# BP3268 (peptidoglycan lytic exotransglycosylase) in Bordetella pertussis

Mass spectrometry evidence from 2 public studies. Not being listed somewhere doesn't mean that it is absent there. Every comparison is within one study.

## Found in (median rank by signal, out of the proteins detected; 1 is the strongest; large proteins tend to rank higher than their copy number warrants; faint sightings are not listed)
- cultured cells	rank 600 of 1700 (2 studies, 560 to 640)

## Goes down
- hfq deletion vs wild type, both in iron-replete medium, in Bordetella pertussis Tohama I cultured in Steiner-Scholte medium: 3.1-fold (n=4)
- hfq deletion vs wild type, both in iron-depleted medium, in Bordetella pertussis Tohama I cultured in Steiner-Scholte medium: 1.9-fold (n=4)
- iron-depleted vs iron-replete medium, wild type, in Bordetella pertussis Tohama I cultured in Steiner-Scholte medium: 5.2-fold (n=4)
- iron-depleted vs iron-replete medium, hfq mutant, in Bordetella pertussis Tohama I cultured in Steiner-Scholte medium: 3.1-fold (n=4)